LOC100193240, 40S ribosomal protein S5-2, Zea mays [B4FB66]

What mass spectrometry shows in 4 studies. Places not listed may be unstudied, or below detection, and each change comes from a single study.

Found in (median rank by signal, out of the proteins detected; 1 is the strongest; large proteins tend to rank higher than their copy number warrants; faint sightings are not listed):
root (Zea mays with Herbaspirillum seropedicae)  rank 220 of 1000 (1 study)
leaf  rank 420 of 1700 (1 study)
root  rank 910 of 2200 (1 study)
embryo  rank 880 of 1700 (1 study)
callus  rank 980 of 1400 (1 study)